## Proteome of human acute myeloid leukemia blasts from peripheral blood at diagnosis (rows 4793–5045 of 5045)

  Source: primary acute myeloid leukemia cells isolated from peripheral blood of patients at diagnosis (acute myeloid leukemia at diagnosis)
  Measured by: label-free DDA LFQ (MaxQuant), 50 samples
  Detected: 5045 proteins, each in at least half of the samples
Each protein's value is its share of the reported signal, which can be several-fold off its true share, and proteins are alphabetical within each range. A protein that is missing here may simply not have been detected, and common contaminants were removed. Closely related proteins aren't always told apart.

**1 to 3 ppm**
gene,protein id
ACP6,Q9NPH0
ANKRD22,Q5VYY1
APOD,P05090
ARR3,P36575
ARSD,P51689
BACH1,O14867
BCL10,O95999
BMP2K,Q9NSY1
BRI3,O95415
C5AR1,P21730
CAAP1,Q9H8G2
CAMK1D,Q8IU85
CAMLG,P49069
CARD16,Q5EG05
CD151,P48509
CD200,P41217
CDKN2C,P42773
CDYL,Q9Y232
CEACAM8,P31997
CEBPG,P53567
CEP41,Q9BYV8
CEP63,Q96MT8
CHST14,Q8NCH0
CHURC1,Q8WUH1
CLASRP,Q8N2M8
CMC2,Q9NRP2
CMIP,Q8IY22
COA1,Q9GZY4
COL5A1,P20908
CRABP1,P29762
CRTC2,Q53ET0
CSF2RA,P15509
CTDNEP1,O95476
CYB5R4,Q7L1T6
CYTH4,Q9UIA0
DACH1,Q9UI36
DAPP1,Q9UN19
DCTN5,Q9BTE1
DDX60L,Q5H9U9
DHRS9,Q9BPW9
DMTN,Q08495
DNAJB12,Q9NXW2
DNAJC16,Q9Y2G8
DNLZ,Q5SXM8
DSP,P15924
DYNC1LI2,O43237
EBAG9,O00559
ENOSF1,Q7L5Y1
EOGT,Q5NDL2
EPB41L3,Q9Y2J2
ERG28,Q9UKR5
ERI3,O43414
EXD2,Q9NVH0
F9,P00740
FAAH,O00519
FAM169A,Q9Y6X4
FAT1,Q14517
FCAR,P24071
FDX2,Q6P4F2
FNDC3B,Q53EP0
FPR1,P21462
GATA2,P23769
GFER,P55789
GGACT,Q9BVM4
GGT1/GGT3P/GGT2P,P19440
GINS4,Q9BRT9
GMEB2,Q9UKD1
GNLY,P22749
GOLGA5,Q8TBA6
GOLM2,Q6P4E1
GPAT4,Q86UL3
GPS2,Q13227
GSTM3,P21266
GUCY1B1,Q02153
GZMM,P51124
HAVCR2,Q8TDQ0
HELLS,Q9NRZ9
HPS6,Q86YV9
HSD17B7,P56937
HSPA4L,O95757
HSPG2,P98160
IFIT3,O14879
IFNGR1,P15260
IFT80/TRIM59,Q9P2H3
IGHV3-13/IGHV3-48/IGHV3-53/…,P01766
IGLL1,P15814
ING1,Q9UK53
INPP4A,Q96PE3
KCTD18,Q6PI47
KIAA0513,O60268
LGALSL,Q3ZCW2
LILRB1,Q8NHL6
LTB4R,Q15722
MAP2K6,P52564
MED6,O75586
MEF2C/MEF2A,Q06413
MFN1,Q8IWA4
MICALL2,Q8IY33
MKRN2,Q9H000
MRPL35,Q9NZE8
MRPL51,Q4U2R6
MTFP1,Q9UDX5
NCAPD3,P42695
NFATC2,Q13469
NFRKB,Q6P4R8
NR2C2AP,Q86WQ0
NSD2,O96028
NSMCE1,Q8WV22
NTMT1,Q9BV86
NXT1,Q9UKK6
OGFOD2,Q6N063
ORC5,O43913
PET100,P0DJ07
PGM2L1,Q6PCE3
PHF23,Q9BUL5
PI4K2A,Q9BTU6
PIGN,O95427
PILRA,Q9UKJ1
PLCB3,Q01970
PNISR,Q8TF01
POLR3E,Q9NVU0
POLR3H,Q9Y535
PPDPF,Q9H3Y8
PTK2,Q05397
PTPRA,P18433
RAB6B,Q9NRW1
RABGEF1,Q9UJ41
RAVER2,Q9HCJ3
RBM45,Q8IUH3
RIPK3,Q9Y572
RIT1,Q92963
RNF214,Q8ND24
ROMO1,P60602
RPAIN,Q86UA6
SACS,Q9NZJ4
SCRN1,Q12765
SDF4,Q9BRK5
SEPTIN5,Q99719
SETD1B,Q9UPS6
SETDB1,Q15047
SLC16A1,P53985
SLC25A30,Q5SVS4
SLC25A42,Q86VD7
SLC29A1,Q99808
SLC29A3,Q9BZD2
SLC2A5,P22732
SLC30A9,Q6PML9
SNX20,Q7Z614
SPINK2,P20155
SPNS3,Q6ZMD2
SPR,P35270
SSR3,Q9UNL2
STX17,P56962
SUMF1,Q8NBK3
SYNRG,Q9UMZ2
TBC1D2B,Q9UPU7
TCEAL1,Q15170
TCF20,Q9UGU0
TCF3,P15923
TCL1A,P56279
TFAP4,Q01664
THEM4,Q5T1C6
TIMP2,P16035
TMEM147,Q9BVK8
TMEM97,Q5BJF2
TRAPPC4,Q9Y296
TRIP13,Q15645
TSEN34,Q9BSV6
TTYH3,Q9C0H2
TUT7,Q5VYS8
UBAP2,Q5T6F2
UBE2F,Q969M7
UNG,P13051
USF1,P22415
UTP23,Q9BRU9
WDR41,Q9HAD4
WRAP53,Q9BUR4
YPEL5,P62699
ZBED1,O96006
ZC3H7B,Q9UGR2
ZCRB1,Q8TBF4
ZMAT2,Q96NC0
ZNF146,Q15072

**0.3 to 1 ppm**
gene,accession
ADGRG3,Q86Y34
ARG1,P05089
C1QTNF3,Q9BXJ4
CAMP,P49913
CGAS,Q8N884
CLEC2B,Q92478
CLUH,O75153
CPQ,Q9Y646
CRADD,P78560
CRIPT,Q9P021
DOCK7,Q96N67
DUS1L,Q6P1R4
ENG,P17813
GALC,P54803
GDAP1,Q8TB36
GGT5,P36269
GLE1,Q53GS7
GOLPH3L,Q9H4A5
GTPBP6,O43824
HOXB8/HOXC8,P17481
IGHV3-23,P01764
IL4I1,Q96RQ9
ISG20L2,Q9H9L3
KCNN4,O15554
KLC4,Q9NSK0
LIN7C/LIN7A,Q9NUP9
LY6G6F,Q5SQ64
MAN2A2,P49641
MAP3K20,Q9NYL2
MARS2,Q96GW9
MED28,Q9H204
MEGF9,Q9H1U4
MNT,Q99583
MRC2,Q9UBG0
MRM2,Q9UI43
MST1,P26927
NCK2,O43639
NECTIN2,Q92692
NEDD1,Q8NHV4
NEU1,Q99519
NPM2,Q86SE8
NRDE2,Q9H7Z3
NUDT18,Q6ZVK8
NUDT8,Q8WV74
OSBPL1A,Q9BXW6
PI4KB,Q9UBF8
PROS1,P07225
PTGR1,Q14914
RANBP10,Q6VN20
REPIN1,Q9BWE0
RNASE4,P34096
SIDT2,Q8NBJ9
SKAP1,Q86WV1
SLC41A3,Q96GZ6
SNX4,O95219
STBD1,O95210
TCEAL4,Q96EI5
THUMPD3,Q9BV44
TMEM120A,Q9BXJ8
TRAFD1,O14545
WDSUB1,Q8N9V3
ZDHHC20,Q5W0Z9
ZDHHC3,Q9NYG2
ZSCAN26,Q16670

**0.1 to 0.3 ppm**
gene,accession
B3GALT6,Q96L58
B3GNT8,Q7Z7M8
KRT18,P05783
NEXN,Q0ZGT2
QPRT,Q15274
VTN,P04004